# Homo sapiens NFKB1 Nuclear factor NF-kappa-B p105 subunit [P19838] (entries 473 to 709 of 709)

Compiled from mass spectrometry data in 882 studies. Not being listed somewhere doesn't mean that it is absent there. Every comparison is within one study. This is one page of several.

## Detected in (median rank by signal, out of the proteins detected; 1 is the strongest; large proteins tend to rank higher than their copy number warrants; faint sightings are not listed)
* olfactory mucosa | rank 2300 of 3300 (1 study)
* 3D bone model | rank 2300 of 3300 (1 study)
* OV81.2 cells | rank 3400 of 7200 (1 study)
* A431/CCKBR cells | rank 2400 of 3500 (1 study)
* cardiac organoids | rank 2900 of 5200 (2 studies, 2700 to 3200)
* LM3 cells | rank 3000 of 5300 (1 study)
* A549-ACE2 cells (Homo sapiens with Severe acute respiratory syndrome coronavirus 2) | rank 3100 of 5700 (3 studies, 2300 to 3500)
* MDA-MB-415 cells | rank 2600 of 4000 (1 study)
* medulloblastoma | rank 3600 of 7700 (2 studies, 2600 to 4600)
* MIA PaCa-2 cells | rank 3200 of 6100 (8 studies, middle half 2300 to 3600)
* QBI-293 cells | rank 3400 of 7000 (1 study)
* choroid plexus organoids | rank 3200 of 6300 (1 study)
* high-grade glioma | rank 2800 of 4600 (1 study)
* LUHMES cells | rank 2800 of 4700 (2 studies, 2500 to 3100)
* right atrial appendage | rank 2600 of 3900 (1 study)
* jejunal mucosa | rank 3300 of 6400 (1 study)
* HAP1 cells | rank 3500 of 7100 (9 studies, middle half 3100 to 3900)
* kidney | rank 2800 of 4500 (3 studies, 1600 to 4200)
* iPSC-derived midbrain progenitor cells | rank 3400 of 6700 (1 study)
* carotid atherosclerotic plaque | rank 2800 of 4400 (1 study)
* Caco-2 cells | rank 3200 of 6000 (4 studies, 1600 to 3800)
* NB1 cells | rank 3800 of 8300 (2 studies, 3700 to 3900)
* 22Rv1 cells | rank 3200 of 6000 (5 studies, 490 to 4100)
* colon cancer cells | rank 3300 of 6100 (1 study)
* bone marrow stromal stem cells | rank 2600 of 3700 (1 study)
* HEL cells | rank 3100 of 5500 (1 study)
* SK-MEL-2 cells | rank 3400 of 6600 (1 study)
* cerebral cortex | rank 3300 of 6100 (2 studies, 3200 to 3400)
* interventricular septum | rank 3100 of 5400 (1 study)
* KM12 cells | rank 3100 of 5500 (2 studies, 1900 to 4400)
* A549-ACE2 cells | rank 3200 of 5700 (3 studies, 2600 to 3600)
* jejunal enterocytes | rank 3300 of 6200 (1 study)
* 451Lu cells | rank 2700 of 4000 (1 study)
* SW480 cells | rank 3600 of 6900 (7 studies, 1800 to 4500)
* HEK293T cells (Homo sapiens with Severe acute respiratory syndrome coronavirus 2) | rank 3100 of 5200 (1 study)
* TT cells | rank 3900 of 8100 (1 study)
* VCaP cells | rank 3400 of 6300 (2 studies, 3100 to 3800)
* JHOC-5 cells | rank 3600 of 6900 (2 studies, 3200 to 4000)
* AGS cells | rank 3500 of 6400 (2 studies, 3400 to 3600)
* VL-17A cells | rank 3400 of 6100 (1 study)
* Flp-In 293 cells | rank 3800 of 7700 (1 study)
* iPSC-derived neurons | rank 4000 of 8200 (2 studies, 2400 to 5500)
* MNT-1 cells | rank 3300 of 5800 (2 studies, 1900 to 4800)
* IMR-90 cells | rank 3800 of 7500 (1 study)
* MEL202 R625G-DEG cells | rank 3900 of 7900 (1 study)
* N/TERT-1 keratinocytes | rank 3700 of 6900 (1 study)
* fibroblasts (Homo sapiens with Human betaherpesvirus 5) | rank 3700 of 6900 (1 study)
* aortic smooth muscle cells | rank 3200 of 5300 (1 study)
* jejunal enteroids | rank 3700 of 6700 (1 study)
* gingival fibroblasts (Homo sapiens with Human alphaherpesvirus 1) | rank 3200 of 5200 (1 study)
* H1299 cells | rank 3900 of 7500 (2 studies, 3800 to 4000)
* ERα-CALUX cells | rank 3100 of 4700 (1 study)
* occipital artery | rank 2900 of 4200 (1 study)
* iPSC-derived astrocytes (Homo sapiens with JC polyomavirus) | rank 3900 of 7600 (1 study)
* embryonic stem cells | rank 4300 of 9000 (1 study)
* hepatocytes | rank 3300 of 5100 (1 study)
* myocardium | rank 3500 of 6000 (1 study)
* iPSC-derived cardioids | rank 3100 of 4600 (1 study)
* bile duct | rank 3100 of 4600 (1 study)
* kidney tubules | rank 3200 of 5000 (1 study)
* KM12SM cells | rank 3800 of 6700 (1 study)
* SaOS-2 cells | rank 3900 of 7000 (1 study)
* H4 cells | rank 3300 of 5100 (1 study)
* iPSC-derived dopaminergic neurons | rank 4500 of 8800 (1 study)
* SU.86.86 cells | rank 4300 of 7900 (1 study)
* AC16 cells | rank 3900 of 6500 (2 studies, 3600 to 4100)
* cerebral organoids | rank 4000 of 6900 (2 studies, 3800 to 4200)
* iPSC-derived cardiomyocytes | rank 3900 of 6500 (1 study)
* A549 cells (Homo sapiens with Influenza B virus) | rank 3500 of 5300 (1 study)
* valve interstitial cells | rank 4300 of 7600 (1 study)
* SW620 cells | rank 4000 of 6700 (4 studies, 2300 to 4400)
* Calu-3 cells | rank 4300 of 7400 (2 studies, 4100 to 4600)
* induced neurons | rank 4500 of 7800 (2 studies, 3600 to 5300)
* A549 cells (Homo sapiens with Human adenovirus C serotype 5) | rank 3800 of 5600 (1 study)
* H460 cells | rank 4100 of 6500 (1 study)
* HEK293 Flp-In cells | rank 4700 of 8400 (1 study)
* KYSE-270 cells | rank 4700 of 8300 (1 study)
* medulloblastoma tumor | rank 4700 of 8300 (1 study)
* MFM223 and MDA-MB-231 cells | rank 4300 of 6900 (1 study)
* astrocytes | rank 3900 of 5600 (1 study)
* astrocytes (Homo sapiens with Severe acute respiratory syndrome coronavirus 2) | rank 3900 of 5600 (1 study)
* induced pluripotent stem cells | rank 4500 of 7600 (2 studies, 4100 to 5000)
* differentiated neural progenitor cells | rank 4100 of 5900 (1 study)
* embryoid bodies | rank 4500 of 7200 (1 study)
* T-REx-293 cells | rank 4500 of 7100 (2 studies, 3600 to 5300)
* neural progenitor cells | rank 4800 of 7500 (2 studies, 4500 to 5000)
* trophectoderm-like cells | rank 5200 of 8600 (1 study)
* BE(2)-C cells | rank 4800 of 7400 (1 study)
* OV231 cells | rank 4800 of 7200 (1 study)
* iPSC-derived neuronal cells | rank 5100 of 7600 (1 study)
* iPSC-derived neural cells | rank 5400 of 8300 (1 study)
* prefrontal cortex | rank 5500 of 8500 (1 study)
* Flp-In T-REx 293 cells | rank 5600 of 8300 (1 study)
* Merkel cell carcinoma xenograft tumor (Homo sapiens with Mus musculus) | rank 6700 of 11000 (1 study)

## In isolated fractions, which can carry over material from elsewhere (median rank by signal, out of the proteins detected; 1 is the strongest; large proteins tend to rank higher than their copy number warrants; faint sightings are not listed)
* fibroblasts, cytosol | rank 420 of 6100 (1 study)
* fibroblasts, cytosol (Homo sapiens with Murine respirovirus) | rank 540 of 5900 (1 study)
* primary NK cells, extracellular vesicles | rank 400 of 1700 (1 study)
* KE-37 cells, centrosomes | rank 580 of 3000 (1 study)
* Jurkat cells, extracellular vesicles | rank 770 of 4600 (1 study)
* P493-6 cells, membranes | rank 740 of 2700 (1 study)
* LNCaP cells, extracellular vesicles | rank 900 of 3800 (1 study)
* fibroblasts, nucleus (Homo sapiens with Murine respirovirus) | rank 1300 of 6600 (1 study)
* Huh7 cells, cytoplasm | rank 1400 of 5700 (1 study)
* fibroblasts, organelles | rank 1900 of 6700 (1 study)
* fibroblasts, organelles (Homo sapiens with Murine respirovirus) | rank 2000 of 6700 (1 study)

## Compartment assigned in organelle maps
* cytosol | U2OS cells, HEK293 cells, SGBS adipocytes, SGBS preadipocytes, iNeurons, iPSC-CMs, A549 cells

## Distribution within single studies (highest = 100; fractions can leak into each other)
* haematopoietic and lymphoid cancer cell lines 100, pleura cancer cell lines 85, kidney cancer cell lines 75, stomach cancer cell lines 69, down to bone cancer cell lines 24
* SUM149PT cells 100, BT-20 cells 79, HCC38 cells 62, MCF7 cells 58, down to T47D cells 41
* Kupffer cells 100, hepatic stellate cells 46, liver sinusoidal endothelial cells 42, hepatocytes 21
* foreskin fibroblasts 100, embryoid bodies 20, induced pluripotent stem cells 16
* RKO cells 100, HT-29 cells 52, induced pluripotent stem cells 11
* foreskin fibroblasts 100, embryoid bodies 48, embryonic stem cells 35
* foreskin fibroblasts 100, embryoid bodies 56, embryonic stem cells 34
* SD-1 cells 100, ME-1 cells 99, SET-2 cells 81, KG-1a cells 80, down to PL-21 cells 19
* A375 cells 100, G-361 cells 91, RPMI-7951 cells 66, SH-4 cells 52, down to SK-MEL-1 cells 48
* Kasumi-2 cells 100, MHH-CALL-3 cells 83, NALM-16 cells 79, TALL-104 cells 77, down to P12-ICHIKAWA cells 18
* CAL-33 cells 100, Jurkat cells 97, SK-N-AS cells 62, HEK293T cells 31
* stromal vascular fraction 100, white adipose tissue 45, adipocytes 37
* HCT116 cells 100, U2OS cells 91, RPE1 cells 89, HEK293T cells 44
* Hep3B cells 100, Huh7 cells 74, PH5CH hepatocytes 64, HepG2 cells 61, down to SNU-182 cells 26
* Jurkat cells 100, LPS141 cells 93, SK-MEL-147 cells 90, NCI-H1975 cells 80, down to K562 cells 37
* SW1990 cells 100, HPAC cells 98, AsPC-1 cells 70, MIA PaCa-2 cells 55, down to PANC-1 cells 33
* Hep3B cells 100, Huh7 cells 74, PH5CH cells 64, HepG2 cells 61, down to SNU-182 cells 26
* fractions of neural stem cells: nucleus 100, cytosol 41, whole 37
* MOLM-16 cells 100, NOMO-1 cells 86, K562 cells 24

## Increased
* prototypic OROV BeAn infection vs mock — brain organoids derived from human induced pluripotent stem cells — 1.8× (n=3)
* TNFa-mix vs untreated — human Caco-2 cells — 1.6× (n=6)
* SARS-CoV-2 infection (24 h) vs mock — human Calu-3 cells — 1.6× (n=3)
* hESC-macrophage engraftment vs no macrophages, day 3 — engineered cardiac microtissues from human embryonic stem cell-derived cardiomyocytes and fibroblasts — 1.9× (n=7)
* 24 h after BCR stimulation vs before stimulation — primary chronic lymphocytic leukemia B cells from peripheral blood of patients, cultured ex vivo — 1.7× (n=6)
* 48 h after BCR stimulation vs before stimulation — primary chronic lymphocytic leukemia B cells from peripheral blood of patients, cultured ex vivo — 1.7× (n=6)
* embryoid body differentiation vs undifferentiated stem cells — embryoid bodies differentiated from human HS980 embryonic stem cells vs human HS980 embryonic stem cells — 1.6× (n=3)
* active eosinophilic esophagitis vs controls without active disease — esophageal biopsies from people — 1.7× (n=15)
* Sendai virus infection vs uninfected — subcellular fractions of human fibroblast cells — 2× (n=3)
* HSV-1 RF (3 h) vs mock — nuclear fraction of primary human foreskin fibroblasts — 1.7× (n=3)
* IFNα2a vs untreated, in USP18 knockout — human HAP1 cells — quantified only in KO + IFN (n=3)
* day 1 vs day 0 of neuronal differentiation — H9 human embryonic stem cells differentiating into induced neurons by NGN2 induction — 2.3× (n=2)
* day 2 vs day 0 of neuronal differentiation — H9 human embryonic stem cells differentiating into induced neurons by NGN2 induction — 3.2× (n=2)
* day 4 vs day 0 of neuronal differentiation — H9 human embryonic stem cells differentiating into induced neurons by NGN2 induction — 3.8× (n=2)
* day 6 vs day 0 of neuronal differentiation — H9 human embryonic stem cells differentiating into induced neurons by NGN2 induction — 3.3× (n=2); this study has 3 more such comparisons
* ATG12 knockout vs wild type — human H9 embryonic stem cell-derived induced neurons at day 20 of differentiation — 1.3× (n=4)
* TNFα and IL-1β stimulation (14 days) vs unstimulated — small extracellular vesicles from the supernatant of human iPSC-derived astrocytes — 15× (n=5)
* day 60 vs day 5 of maturation, wild type — human iPSC-derived cardiomyocytes — 4.5× (n=3)
* day 60 vs day 5 of maturation, cTnC D65A mutant — human iPSC-derived cardiomyocytes — 7.6× (n=3)
* day 17 of differentiation vs day 0 — human induced pluripotent stem cells differentiated into keratinocytes in culture — 5.9× (n=5)
* IFNγ plus LPS (48 h) vs untreated — macrophages differentiated from human induced pluripotent stem cells — 4.8× (n=3)
* IFNγ plus LPS vs IL-4 (48 h) — macrophages differentiated from human induced pluripotent stem cells — 5× (n=3)
* LPS (6 h) vs unstimulated — human iPSC-derived macrophages (KOLF2 line) differentiated in culture — 1.7× (n=3)
* LPS (24 h) vs unstimulated — human iPSC-derived macrophages (KOLF2 line) differentiated in culture — 1.8× (n=3)
* day 3 of neuronal differentiation vs undifferentiated iPSCs — human KOLF2.1J iPSCs differentiated into neurons in culture — 2.6× (n=5)
* day 13 of differentiation vs day 0 iPSCs — human Ff-I01 iPSCs differentiated into hepatocyte-like cells in 2D culture — 1.4× (n=3)
* day 21 of differentiation vs day 0 iPSCs — human Ff-I01 iPSCs differentiated into hepatocyte-like cells in 2D culture — 2.3× (n=3)
* chronic BRAF-inhibitor resistant vs parental, both DMSO-treated — human K029A melanoma cells — 2× (n=3)
* day 34 vs day 22 of differentiation — kidney organoids differentiated from human induced pluripotent stem cells — 2.1× (n=3)
* M1 polarization (LPS + IFN-gamma) vs M2 polarization (IL-4 + IL-13) — in vitro polarized macrophages derived from blood monocytes of healthy donors — 1.6× (n=3)
* day 59 duct-like organoids vs day 13 pancreatic progenitors — pancreatic cells differentiated in vitro from human embryonic stem cell line HUES8 — 1.5× (n=3)
* periprosthetic joint infection vs non-infectious arthroplasty failure — sonicate fluid from arthroplasty components removed at revision surgery from people — 2.6× (n=24)
* LPS (100 ng/ml, 24 h) vs untreated — human THP-1 monocytic cells — 4.4× (n=3)
* LPS + IFNγ (48 h) vs PBS control — PMA-differentiated human THP-1 macrophages — 4.8× (n=4)
* LPS (60 min) vs untreated — nuclei isolated from PMA-differentiated human THP-1 macrophage-like cells — 3.6× (n=6)
* 2% DMSO vs N2B27 medium without DMSO — human naive pluripotent stem cells differentiated in 2D culture toward trophectoderm — 1.6×
* prostratin vs untreated — human U1 promonocytic cells latently infected with HIV-1 — 1.4× (n=3)
* H2O2 (60 min) vs untreated — chromatin fraction of human U2OS cells — 2.8× (n=4)

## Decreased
* 22Rv1 prostate cancer cells vs benign RWPE-1 cells, both in MEM — human 22Rv1 prostate cancer cells vs human RWPE-1 benign prostate epithelial cells — 2.1× (n=3)
* EBV infection (14 days) vs uninfected — primary B cells isolated from human peripheral blood and cultured — 1.4× (n=3)
* EBV infection (28 days) vs uninfected — primary B cells isolated from human peripheral blood and cultured — 1.5× (n=3)
* BT-549 triple-negative breast cancer cells vs non-tumorigenic MCF-10A cells — human BT-549 breast cancer cells vs human MCF-10A breast epithelial cells — 2× (n=9)
* conversion into adipocyte-like cells vs non-converted fibroblasts — normal human dermal fibroblasts cultured in vitro — 5.1× (n=6)
* invasive carcinoma vs FOXJ1-negative epithelium — laser-microdissected epithelial cells from human fallopian tube lesions and high-grade serous carcinoma — 2.2× (n=6)
* 5 µM FRB44 vs untreated — patient-derived GNS166 glioma stem cells cultured as adherent neural stem cell cultures — 2.3× (n=4)
* 5 µM FRB56 vs untreated — patient-derived GNS166 glioma stem cells cultured as adherent neural stem cell cultures — 2.3× (n=4)
* gefitinib-resistant HCC827/GR vs parental HCC827 — human HCC827 lung adenocarcinoma cells — 2.6× (n=3)
* iPSC 201B7 vs parental dermal fibroblasts — human induced pluripotent stem cells 201B7 vs human dermal fibroblasts HDF1388 in culture — 11× (n=3)
* lymphocyte-rich hepatocellular carcinoma vs adjacent normal tissue — formalin-fixed paraffin-embedded liver tissue from patients with hepatocellular carcinoma — 2.6× (n=13)
* 10 nM R1881 vs ethanol vehicle — human LNCaP cells grown in charcoal-stripped serum medium — 1.6× (n=3)
* large cell neuroendocrine carcinoma vs adenocarcinoma — early-stage non-small cell lung cancer tumours — 1.4× (n=10)
* MDA-MB-231 triple-negative breast cancer cells vs non-tumorigenic MCF-10A cells — human MDA-MB-231 breast cancer cells vs human MCF-10A breast epithelial cells — 2.3× (n=9)
* radioresistant vs parental (radiosensitive) — human MDA-MB-231 triple-negative breast cancer cells — 1.6× (n=3)
* CAF-induced MDSC vs immature dendritic cells — monocyte-derived myeloid cells from healthy human blood donors — 2.2× (n=3)
* 500 nM brequinar (7 days) vs DMSO — human PaTu-8902 pancreatic cancer cells — 1.4× (n=3)
* MZ1-resistant vs parental — human SUM159 breast cancer cells — 2.8× (n=4)
* chronic vs acute stimulation at day 6 — in vitro stimulated primary human T cells — 1.8× (n=3)
* chronic vs acute stimulation at day 8 — in vitro stimulated primary human T cells — 2.8× (n=3)
* temozolomide for 6 days vs untreated — human U251 glioblastoma cells under continuous temozolomide treatment — 1.9× (n=5)
* TBXT-inhibiting DARPin D4 vs control DARPin E3_5, both with non-targeting sgRNA — human UM-Chor1 chordoma cells expressing Cas9 — 1.7× (n=3)

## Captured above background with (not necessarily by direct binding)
* HA-FBXO31(ΔF-box, D334N) pull-down vs no-bait control, untreated cells — anti-HA pull-downs from FBXO31-knockout human HEK293T cells expressing HA-FBXO31(ΔF-box, D334N) vs FBXO31-knockout human HEK293T cells without HA-tagged bait, anti-HA pull-downs — quantified only in D334N IP (n=3)
* StcE E447D pull-down vs unenriched lysate — StcE E447D mucin pull-downs from human K562 leukemia cell lysate vs human K562 leukemia cell lysate — 11× (n=3)
* HA-AURORA A pull-down vs empty vector control — anti-HA immunoprecipitates from thymidine-synchronized S-phase human MV4-11 cells — quantified only in AURKA bait (n=2)
* HA-AURORA A pull-down vs empty vector control, both with RNase treatment — anti-HA immunoprecipitates from thymidine-synchronized S-phase human MV4-11 cells — quantified only in AURKA bait +RNase (n=2)

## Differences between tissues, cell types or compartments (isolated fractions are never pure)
* primary adipocytes vs stromal vascular fraction — Homo sapiens — 2.5× lower (n=7)
* immune-enriched vs tumor-enriched cellular neighborhood — archival FFPE triple-negative breast cancer tissue, laser-microdissected cellular neighborhoods — 1.8× higher (n=4)
* nucleus vs cytosol, resting cells — Homo sapiens CD4+ T cells — 2.6× lower (n=3)
* membrane/organelle fraction vs cytosol, resting cells — Homo sapiens CD4+ T cells — 3.2× lower (n=3)
* FOXJ1-positive vs FOXJ1-negative epithelium — laser-microdissected epithelial cells from human fallopian tube lesions and high-grade serous carcinoma — 1.6× lower (n=25)
* fibroblasts vs iPSCs — Homo sapiens — 6.1× higher (n=3)
* foreskin fibroblasts vs H9 embryonic stem cells — Homo sapiens — 2.7× higher (n=3)
* foreskin fibroblasts vs HS980 embryonic stem cells — Homo sapiens — 2.9× higher (n=3)
* nuclear vs cytoplasmic fraction, mock-infected — Homo sapiens foreskin fibroblasts — 1.9× lower (n=3)
* microsomes vs cell lysate — human HEK293T cells expressing cleavable epitope-tagged REEP5 — 1.5× lower (n=3)
* HT-29 cells vs iPSCs — Homo sapiens — 4.7× higher (n=3)
* liver sinusoidal endothelial cells vs hepatocytes — Homo sapiens — 2.1× higher (n=3)
* monocytes vs CD8+ T cells — Homo sapiens — 2.8× lower (n=4)
* nucleus vs whole cell input — human neural stem cells — 2.7× higher (n=4)
* nucleus vs cytosol — human neural stem cells — 2.4× higher (n=4)
* islets vs exocrine tissue, non-pregnant — Homo sapiens — 1.5× lower (n=6)
* RKO cells vs iPSCs — Homo sapiens — 9× higher (n=3)
* fibroblast-like synoviocytes vs mesenchymal stromal cells — Homo sapiens — 2.1× higher (n=5)
* whole adipose tissue vs stromal vascular fraction — Homo sapiens — 1.9× lower (n=7)

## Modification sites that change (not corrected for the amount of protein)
* S893 phosphorylation (P19838): MRTX1257 (24 h) vs DMSO — human NCI-H358 lung cancer cells — 1.7× lower (n=4)
* S893 phosphorylation (P19838): DYRK1A(WT)-SFB overexpression vs parental — human RPE-1 retinal pigment epithelial cells — 2× lower (n=4)
* S893 phosphorylation (P19838): kinase-dead DYRK1A(K188R)-SFB vs wild-type DYRK1A-SFB overexpression — human RPE-1 retinal pigment epithelial cells — 2.1× higher (n=4)
* S893 phosphorylation (P19838): SCF (30 min) vs untreated — human skin-derived mast cells cultured from skin — 2.4× higher (n=3)
* S893 phosphorylation (P19838): SCF (30 min) vs untreated — human skin-derived mast cells cultured from foreskin tissue — 2.4× higher (n=3)
* S903 phosphorylation (P19838): erdafitinib-resistant vs parental — human JMSU1 bladder cancer cells — 2.7× higher (n=3)
* S903 and/or S907 phosphorylation (P19838): monkeypox virus infection (12 h) vs mock — human foreskin fibroblast HFF-1 cells — 2.3× higher (n=5)
* S907 phosphorylation (P19838): RICTOR shRNA vs scrambled shRNA, both not irradiated — human ACHN kidney cancer cells with RICTOR shRNA vs human ACHN kidney cancer cells with scrambled shRNA — 2.2× lower (n=4)
* S907 phosphorylation (P19838): 10% serum (10 min) vs untreated — human cardiac myocytes (HCM) in culture — 1.9× higher (n=4)
* S907 phosphorylation (P19838): 10% serum (10 min) vs untreated — human DLD-1 cells — 1.7× higher (n=4)
* S907 phosphorylation (P19838): Salmonella infection (30 min) vs uninfected — human HCT116 cells — 1.9× lower (n=3)
* S907 phosphorylation (P19838): Salmonella infection (2 h) vs uninfected — human HCT116 cells — 2.6× lower (n=3)
* S907 phosphorylation (P19838): activation for 6 h vs unstimulated — human Jurkat T cells — 2× higher (n=3)
* S907 phosphorylation (P19838): activation for 18 h vs unstimulated — human Jurkat T cells — 1.8× higher (n=3)
* S907 phosphorylation (P19838): cisplatin for 24 h vs untreated, V5-CT45 cells — human OVCAR5 ovarian cancer cells — 1.8× higher (n=4)
* S907 phosphorylation (P19838): 2 µM rosiglitazone vs solvent control — differentiated human SGBS adipocytes at day 12 — 1.7× lower (n=4)
* S907 phosphorylation (P19838): differentiated adipocytes (solvent) vs preadipocytes — differentiated human SGBS adipocytes at day 12 vs human SGBS preadipocytes — 2.8× lower (n=4)
* S907 phosphorylation (P19838): SCF (8 min) vs untreated — human skin-derived mast cells cultured from skin — 2.2× higher (n=3)
* S907 phosphorylation (P19838): SCF (30 min) vs untreated — human skin-derived mast cells cultured from skin — 4.6× higher (n=3)
* S907 phosphorylation (P19838): SCF (8 min) vs untreated — human skin-derived mast cells cultured from foreskin tissue — 2.2× higher (n=3)
* S907 phosphorylation (P19838): SCF (30 min) vs untreated — human skin-derived mast cells cultured from foreskin tissue — 4.6× higher (n=3)
* S927 phosphorylation (P19838): 10% serum (10 min) vs untreated — human HaCaT cells — 19× higher (n=4)
* S937 phosphorylation (P19838): 10% serum (10 min) vs untreated — human DLD-1 cells — 45× higher (n=4)
* S937 phosphorylation (P19838): cisplatin for 24 h vs untreated, V5-CT45 cells — human OVCAR5 ovarian cancer cells — 2.2× lower (n=4)
* S941 phosphorylation (P19838): cisplatin for 24 h vs untreated, V5-CT45 cells — human OVCAR5 ovarian cancer cells — 2.3× lower (n=4)
* S947 phosphorylation (P19838): 10% serum (10 min) vs untreated — human DLD-1 cells — 7.8× lower (n=4)
* T939 phosphorylation (P19838): 10% serum (10 min) vs untreated — human DLD-1 cells — 270× lower (n=4)
* Y240 tyrosine phosphorylation (P19838): CSK inhibitor (15 min) vs DMSO — human HBL1 B-cell lymphoma cells — 1.5× lower (n=3)
* Y485 phosphorylation (P19838): 10% serum (10 min) vs untreated — human DLD-1 cells — 9.2× higher (n=4)